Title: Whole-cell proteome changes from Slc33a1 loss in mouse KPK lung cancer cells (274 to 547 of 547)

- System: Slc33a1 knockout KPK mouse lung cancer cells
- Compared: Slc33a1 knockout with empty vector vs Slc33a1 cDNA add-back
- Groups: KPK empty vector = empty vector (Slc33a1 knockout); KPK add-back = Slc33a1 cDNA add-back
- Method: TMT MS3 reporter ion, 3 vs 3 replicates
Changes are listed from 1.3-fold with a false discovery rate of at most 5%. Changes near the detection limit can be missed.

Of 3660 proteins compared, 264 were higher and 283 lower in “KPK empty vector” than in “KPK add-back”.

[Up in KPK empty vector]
gene,protein,factor,replicates agreeing
Uap1l1,UDP-N-acetylhexosamine pyrophosphorylase-like protein 1,1.4×,3/3
Cavin2,Caveolae-associated protein 2,1.4×,3/3
Stx18,Syntaxin-18,1.4×,3/3
Tram1,Translocating chain-associated membrane protein 1,1.4×,3/3
Nucb2,Nucleobindin-2,1.4×,3/3
Rdh14,Retinol dehydrogenase 14,1.4×,3/3
Pon2,Serum paraoxonase/arylesterase 2,1.4×,3/3
Cbr3,Carbonyl reductase [NADPH] 3,1.4×,3/3
Wdr74,WD repeat-containing protein 74,1.4×,3/3
Surf4,Surfeit locus protein 4,1.4×,3/3
Rexo2,"Oligoribonuclease, mitochondrial",1.4×,3/3
Xpot,Exportin-T,1.4×,3/3
Ufl1,E3 UFM1-protein ligase 1,1.4×,3/3
Tmed7,Transmembrane p24-trafficking protein 7,1.4×,3/3
Acaa1b,"3-ketoacyl-CoA thiolase B, peroxisomal",1.4×,3/3
Epha4,Ephrin type-A receptor 4,1.4×,3/3
Hmox1,Heme oxygenase 1,1.4×,3/3
Tinagl1,Tubulointerstitial nephritis antigen-like,1.4×,3/3
Metap2,Methionine aminopeptidase 2,1.4×,3/3
Ddx27,Probable ATP-dependent RNA helicase DDX27,1.4×,3/3
Tars1,"Threonine--tRNA ligase 1, cytoplasmic",1.4×,3/3
Sgpl1,Sphingosine-1-phosphate lyase 1,1.4×,3/3
Stx7,Syntaxin-7,1.4×,3/3
Canx,Calnexin,1.4×,3/3
Eea1,Early endosome antigen 1,1.4×,3/3
Dnajb11,DnaJ homolog subfamily B member 11,1.4×,3/3
Vps13c,Intermembrane lipid transfer protein VPS13C,1.4×,3/3
Rint1,RAD50-interacting protein 1,1.4×,3/3
Gsn,Gelsolin,1.4×,3/3
Asph,Aspartyl/asparaginyl beta-hydroxylase,1.4×,3/3
Nenf,Neudesin,1.4×,3/3
Lrpap1,Alpha-2-macroglobulin receptor-associated protein,1.4×,3/3
Pdia4,Protein disulfide-isomerase A4,1.4×,3/3
Dnaja3,"DnaJ homolog subfamily A member 3, mitochondrial",1.4×,3/3
Hspa9,"Stress-70 protein, mitochondrial",1.4×,3/3
Gsk3b,Glycogen synthase kinase-3 beta,1.4×,3/3
Cndp2,Cytosolic non-specific dipeptidase,1.4×,3/3
Psat1,Phosphoserine aminotransferase,1.4×,3/3
Uhrf2,E3 ubiquitin-protein ligase UHRF2,1.4×,3/3
Ddrgk1,DDRGK domain-containing protein 1,1.4×,3/3
Fhl2,Four and a half LIM domains protein 2,1.4×,3/3
H3-5,Histone H3.3C,1.4×,3/3
Srbd1,S1 RNA-binding domain-containing protein 1,1.4×,3/3
Aak1,AP2-associated protein kinase 1,1.4×,3/3
Mospd2,Motile sperm domain-containing protein 2,1.4×,3/3
Gsta1,Glutathione S-transferase A1,1.4×,3/3
Tpx2,Targeting protein for Xklp2,1.4×,3/3
Rab11fip1,Rab11 family-interacting protein 1,1.4×,3/3
Dock11,Dedicator of cytokinesis protein 11,1.4×,3/3
Slc25a12,"Electrogenic aspartate/glutamate antiporter SLC25A12, mitochondrial",1.4×,3/3
Rab3d,Ras-related protein Rab-3D,1.4×,3/3
Dnajc5,DnaJ homolog subfamily C member 5,1.4×,3/3
Mccc1,"Methylcrotonoyl-CoA carboxylase subunit alpha, mitochondrial",1.4×,3/3
Ldhd,"Probable D-lactate dehydrogenase, mitochondrial",1.4×,3/3
Aldh3a2,Aldehyde dehydrogenase,1.4×,3/3
Rheb,GTP-binding protein Rheb,1.4×,3/3
Entpd5,Ectonucleoside triphosphate diphosphohydrolase 5,1.4×,3/3
Blvrb,Flavin reductase (NADPH),1.4×,3/3
Dglucy,"D-glutamate cyclase, mitochondrial",1.4×,3/3
Rhob,Rho-related GTP-binding protein RhoB,1.4×,3/3
Golga3,Golgin subfamily A member 3,1.4×,3/3
Fam177a1,Protein FAM177A1,1.4×,3/3
Ano10,Anoctamin-10,1.4×,3/3
Sec16a,Protein transport protein Sec16A,1.4×,3/3
Retreg1,Reticulophagy regulator 1,1.4×,3/3
Mia2,Melanoma inhibitory activity protein 2,1.4×,3/3
Cars1,"Cysteine--tRNA ligase, cytoplasmic",1.4×,3/3
Uso1,General vesicular transport factor p115,1.4×,3/3
Palld,Palladin,1.4×,3/3
Wfs1,Wolframin,1.4×,3/3
Minpp1,Multiple inositol polyphosphate phosphatase 1,1.4×,3/3
Erap1,Endoplasmic reticulum aminopeptidase 1,1.4×,3/3
Plaur,Urokinase plasminogen activator surface receptor,1.4×,3/3
Wdr44,WD repeat-containing protein 44,1.4×,3/3
Fbxo38,F-box only protein 38,1.4×,3/3
Atp6v1d,V-type proton ATPase subunit D,1.4×,3/3
Trim24,Transcription intermediary factor 1-alpha,1.4×,3/3
Golga1,Golgin subfamily A member 1,1.4×,3/3
Lman2,Vesicular integral-membrane protein VIP36,1.4×,3/3
Taf15,"TAF15 RNA polymerase II, TATA box binding protein (TBP)-associated factor",1.4×,3/3
Psap,Prosaposin,1.4×,3/3
Specc1,Cytospin-B,1.3×,3/3
Cr1l,Complement component receptor 1-like protein,1.3×,3/3
Reep5,Receptor expression-enhancing protein,1.3×,3/3
Nceh1,Neutral cholesterol ester hydrolase 1,1.3×,3/3
Wdr48,WD repeat-containing protein 48,1.3×,3/3
Aldh9a1,4-trimethylaminobutyraldehyde dehydrogenase,1.3×,3/3
Lamp2,Lysosome-associated membrane glycoprotein 2,1.3×,3/3
Rbm3,RNA-binding protein 3,1.3×,3/3
Hid1,Protein HID1,1.3×,3/3
Tmed9,Transmembrane emp24 domain-containing protein 9,1.3×,3/3
Ppa1,Inorganic pyrophosphatase,1.3×,3/3
Arfgef2,Brefeldin A-inhibited guanine nucleotide-exchange protein 2,1.3×,3/3
Prrc1,Protein PRRC1,1.3×,3/3
Nfxl1,"Nuclear transcription factor, X-box-binding-like 1",1.3×,3/3
Nop14,Nucleolar protein 14,1.3×,3/3
Atp6v0a1,V-type proton ATPase subunit a,1.3×,3/3
Msto1,Protein misato homolog 1,1.3×,3/3
Iars1,"Isoleucine--tRNA ligase, cytoplasmic",1.3×,3/3
Cyb5a,Cytochrome b5,1.3×,3/3
Gstm1,Glutathione S-transferase Mu 1,1.3×,3/3
Decr1,"2,4-dienoyl-CoA reductase [(3E)-enoyl-CoA-producing], mitochondrial",1.3×,3/3
Sec61a1,Protein transport protein Sec61 subunit alpha isoform 1,1.3×,3/3
Hs1bp3,HCLS1-binding protein 3,1.3×,3/3
Dbt,"Lipoamide acyltransferase component of branched-chain alpha-keto acid dehydrogenase complex, mitochondrial",1.3×,3/3
Fads3,Fatty acid desaturase 3,1.3×,3/3
Arl8a,ADP-ribosylation factor-like protein 8A,1.3×,3/3
Tpd52l2,Tumor protein D54,1.3×,3/3
Igf2r,Cation-independent mannose-6-phosphate receptor,1.3×,3/3
Mpp7,MAGUK p55 subfamily member 7,1.3×,3/3
Cars2,"Probable cysteine--tRNA ligase, mitochondrial",1.3×,3/3
Atp6v1f,V-type proton ATPase subunit F,1.3×,3/3
Prpsap2,Phosphoribosyl pyrophosphate synthase-associated protein 2,1.3×,3/3
Oga,Protein O-GlcNAcase,1.3×,3/3
Pusl1,tRNA pseudouridine synthase-like 1,1.3×,3/3
Tmlhe,"Trimethyllysine dioxygenase, mitochondrial",1.3×,3/3
Gopc,Golgi-associated PDZ and coiled-coil motif-containing protein,1.3×,3/3
Ddx39a,ATP-dependent RNA helicase DDX39A,1.3×,3/3
Hibch,"3-hydroxyisobutyryl-CoA hydrolase, mitochondrial",1.3×,3/3
Sqor,"Sulfide:quinone oxidoreductase, mitochondrial",1.3×,3/3
Ogfr,Opioid growth factor receptor,1.3×,3/3
Nop58,Nucleolar protein 58,1.3×,3/3
Bola1,BolA-like protein 1,1.3×,3/3
Esyt1,Extended synaptotagmin-1,1.3×,3/3
Cox17,Cytochrome c oxidase copper chaperone,1.3×,3/3
Afg1l,AFG1-like ATPase,1.3×,3/3
Scfd2,Sec1 family domain-containing protein 2,1.3×,3/3

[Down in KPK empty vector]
gene,name,factor,replicates agreeing
Med6,Mediator of RNA polymerase II transcription subunit 6,1.4×,3/3
Ints4,Integrator complex subunit 4,1.4×,3/3
Lig1,DNA ligase,1.4×,3/3
Med24,Mediator complex subunit 24,1.4×,3/3
Slc29a1,Equilibrative nucleoside transporter 1,1.4×,3/3
Hmgcs1,"Hydroxymethylglutaryl-CoA synthase, cytoplasmic",1.4×,3/3
Gtf2f1,General transcription factor IIF subunit 1,1.4×,3/3
Ranbp2,E3 SUMO-protein ligase RanBP2,1.4×,3/3
Idi1,Isopentenyl-diphosphate Delta-isomerase,1.4×,3/3
Cemip2,Cell surface hyaluronidase,1.4×,3/3
Manba,Beta-mannosidase,1.4×,3/3
Pold2,DNA polymerase delta subunit 2,1.4×,3/3
Dnajc9,DnaJ homolog subfamily C member 9,1.4×,3/3
Lgals3bp,Galectin-3-binding protein,1.4×,3/3
Slc4a7,Anion exchange protein,1.4×,3/3
Ehd2,EH domain-containing protein 2,1.4×,3/3
Med10,Mediator of RNA polymerase II transcription subunit 10,1.4×,3/3
Smu1,WD40 repeat-containing protein SMU1,1.4×,3/3
Mllt1,Btk-PH-domain binding protein,1.4×,3/3
Jup,Junction plakoglobin,1.4×,3/3
Poglut2,Protein O-glucosyltransferase 2,1.4×,3/3
Itm2b,Integral membrane protein 2B,1.4×,3/3
Myo18a,Unconventional myosin-XVIIIa,1.4×,3/3
Ssrp1,FACT complex subunit SSRP1,1.4×,3/3
Pitpnm1,Membrane-associated phosphatidylinositol transfer protein 1,1.4×,3/3
Nsmce3,Non-structural maintenance of chromosomes element 3 homolog,1.4×,3/3
Nup37,Nucleoporin Nup37,1.4×,3/3
Tp53bp1,TP53-binding protein 1,1.4×,3/3
Lmo7,LIM domain only 7,1.4×,3/3
Apex1,DNA repair nuclease/redox regulator APEX1,1.4×,3/3
Ppp4r3b,Serine/threonine-protein phosphatase 4 regulatory subunit 3B,1.4×,3/3
Gnpat,Dihydroxyacetone phosphate acyltransferase,1.4×,3/3
Rrp1b,Ribosomal RNA processing protein 1 homolog B,1.4×,3/3
Vamp3,Vesicle-associated membrane protein 3,1.4×,3/3
Mycbp,c-Myc-binding protein,1.4×,3/3
Anxa2,Annexin A2,1.4×,3/3
Tpm3,Tropomyosin alpha-3 chain,1.4×,3/3
Rbm26,RNA-binding protein 26,1.4×,3/3
Hnrnph1,Heterogeneous nuclear ribonucleoprotein H,1.4×,3/3
Mtmr2,"Phosphatidylinositol-3,5-bisphosphate 3-phosphatase MTMR2",1.4×,3/3
Anapc4,Anaphase-promoting complex subunit 4,1.4×,3/3
Pdcd11,Protein RRP5 homolog,1.4×,3/3
Dpysl2,Dihydropyrimidinase-related protein 2,1.4×,3/3
Ctbp2,C-terminal-binding protein 2,1.4×,3/3
Cert1,Ceramide transfer protein,1.4×,3/3
Adgrl2,Adhesion G protein-coupled receptor L2,1.4×,3/3
Pigs,GPI-anchor transamidase component PIGS,1.4×,3/3
St3gal6,"Type 2 lactosamine alpha-2,3-sialyltransferase",1.4×,3/3
Bud23,18S rRNA (guanine-N(7))-methyltransferase,1.4×,3/3
Pclaf,PCNA-associated factor,1.4×,3/3
Las1l,Ribosomal biogenesis protein LAS1L,1.4×,3/3
Exoc5,Exocyst complex component 5,1.4×,3/3
Klc1,Kinesin light chain,1.4×,3/3
Ints12,Integrator complex subunit 12,1.4×,3/3
Thrap3,Thyroid hormone receptor-associated protein 3,1.4×,3/3
Zmym4,Zinc finger MYM-type protein 4,1.4×,3/3
Kmt2d,[Histone H3]-lysine(4) N-trimethyltransferase,1.4×,3/3
Hnrnpc,Heterogeneous nuclear ribonucleoproteins C1/C2,1.4×,3/3
Slc2a1,"Solute carrier family 2, facilitated glucose transporter member 1",1.4×,3/3
Spats2,Spermatogenesis-associated serine-rich protein 2,1.4×,3/3
Zmym2,Zinc finger MYM-type protein 2,1.4×,3/3
Zmynd8,"Zinc finger, MYND-type-containing 8",1.4×,3/3
Itga3,Integrin alpha-3,1.4×,3/3
Nsdhl,"Sterol-4-alpha-carboxylate 3-dehydrogenase, decarboxylating",1.4×,3/3
Anapc2,Anaphase-promoting complex subunit 2,1.4×,3/3
Dcp1a,mRNA-decapping enzyme 1A,1.4×,3/3
Gpatch8,G patch domain-containing protein 8,1.4×,3/3
Raly,RNA-binding protein Raly,1.4×,3/3
Rad23a,UV excision repair protein RAD23 homolog A,1.4×,3/3
Anxa6,Annexin A6,1.4×,3/3
Cnot7,CCR4-NOT transcription complex subunit 7,1.4×,3/3
Ints1,Integrator complex subunit 1,1.4×,3/3
Ppl,Periplakin,1.4×,3/3
Pold1,DNA polymerase delta catalytic subunit,1.4×,3/3
Srrm2,Serine/arginine repetitive matrix protein 2,1.4×,3/3
Cyc1,"Cytochrome c1, heme protein, mitochondrial",1.4×,3/3
Pofut2,GDP-fucose protein O-fucosyltransferase 2,1.4×,3/3
Hdac1,Histone deacetylase 1,1.4×,3/3
Nedd8,Ubiquitin-like protein NEDD8,1.4×,3/3
Clptm1,Putative lipid scramblase CLPTM1,1.4×,3/3
Enpp1,Ectonucleotide pyrophosphatase/phosphodiesterase family member 1,1.4×,3/3
Pdxk,Pyridoxal kinase,1.4×,3/3
Msh2,DNA mismatch repair protein Msh2,1.4×,3/3
Prkra,Interferon-inducible double-stranded RNA-dependent protein kinase activator A,1.4×,3/3
Supt16,FACT complex subunit,1.4×,3/3
4930522L14Rik,RIKEN cDNA 4930522L14 gene,1.3×,3/3
Nup43,Nucleoporin Nup43,1.3×,3/3
Rbbp4,Histone-binding protein RBBP4,1.3×,3/3
Ogt,UDP-N-acetylglucosamine--peptide N-acetylglucosaminyltransferase 110 kDa subunit,1.3×,3/3
Ipo4,Importin-4,1.3×,3/3
Casp6,Caspase-6,1.3×,3/3
Lgals3,Galectin-3,1.3×,3/3
Chaf1a,Chromatin assembly factor 1 subunit A,1.3×,3/3
Oxr1,Oxidation resistance protein 1,1.3×,3/3
Nsd2,Histone-lysine N-methyltransferase NSD2,1.3×,3/3
Galnt2,Polypeptide N-acetylgalactosaminyltransferase 2,1.3×,3/3
Epb41,Protein 4.1,1.3×,3/3
S100a1,Protein S100-A1,1.3×,3/3
Vamp2,Synaptobrevin-2,1.3×,3/3
Capg,"Capping protein (Actin filament), gelsolin-like",1.3×,3/3
Nup50,Nuclear pore complex protein Nup50,1.3×,3/3
Stk24,Serine/threonine-protein kinase 24,1.3×,3/3
S100a10,Protein S100-A10,1.3×,3/3
Sugt1,Protein SGT1 homolog,1.3×,3/3
Cpe,Carboxypeptidase E,1.3×,3/3
Cnp,"2',3'-cyclic-nucleotide 3'-phosphodiesterase",1.3×,3/3
Haus1,HAUS augmin-like complex subunit 1,1.3×,3/3
Txlna,Alpha-taxilin,1.3×,3/3
Kif15,Kinesin-like protein KIF15,1.3×,3/3
Magt1,Dolichyl-diphosphooligosaccharide--protein glycosyltransferase subunit MAGT1,1.3×,3/3
Mpst,3-mercaptopyruvate sulfurtransferase,1.3×,3/3
Uqcr10,Cytochrome b-c1 complex subunit 9,1.3×,3/3
Eftud2,116 kDa U5 small nuclear ribonucleoprotein component,1.3×,3/3
Lmnb1,Lamin-B1,1.3×,3/3
Dgcr8,Microprocessor complex subunit DGCR8,1.3×,3/3
Ncln,BOS complex subunit NCLN,1.3×,3/3
Fasn,Fatty acid synthase,1.3×,3/3
Ints14,Integrator complex subunit 14,1.3×,3/3
Vill,Villin-like protein,1.3×,3/3
Igfbp7,Insulin-like growth factor-binding protein 7,1.3×,3/3
Arap3,"Arf-GAP with Rho-GAP domain, ANK repeat and PH domain-containing protein 3",1.3×,3/3
Acp2,Lysosomal acid phosphatase,1.3×,3/3
Hat1,Histone acetyltransferase type B catalytic subunit,1.3×,3/3
Asap1,"Arf-GAP with SH3 domain, ANK repeat and PH domain-containing protein 1",1.3×,3/3
Edc4,Enhancer of mRNA-decapping protein 4,1.3×,3/3
Tsc22d1,TSC22 domain family protein 1,1.3×,3/3
Fhod1,FH1/FH2 domain-containing protein 1,1.3×,3/3
Sdc1,Syndecan-1,1.3×,3/3
Rpa3,Replication protein A 14 kDa subunit,1.3×,3/3
Tex10,Testis-expressed protein 10,1.3×,3/3
Slc25a17,Peroxisomal membrane protein PMP34,1.3×,3/3
Ahcy,Adenosylhomocysteinase,1.3×,3/3
Hspa4l,Heat shock 70 kDa protein 4L,1.3×,3/3
Plk1,Serine/threonine-protein kinase PLK1,1.3×,3/3
Exoc1,Exocyst complex component 1,1.3×,3/3
Med8,Mediator of RNA polymerase II transcription subunit 8,1.3×,3/3
Nasp,Nuclear autoantigenic sperm protein,1.3×,3/3
Med23,Mediator complex subunit 23,1.3×,3/3
Smarcc1,SWI/SNF complex subunit SMARCC1,1.3×,3/3
Ndc1,Nucleoporin NDC1,1.3×,3/3
Prrc2b,Protein PRRC2B,1.3×,3/3
Rasa1,RAS p21 protein activator 1,1.3×,3/3
Nup98,Nuclear pore complex protein Nup96,1.3×,3/3
Acsf2,"Medium-chain acyl-CoA ligase ACSF2, mitochondrial",1.3×,3/3
Foxg1,Forkhead box protein G1,1.3×,3/3
Asap2,"Arf-GAP with SH3 domain, ANK repeat and PH domain-containing protein 2",1.3×,3/3
St13,Hsc70-interacting protein,1.3×,3/3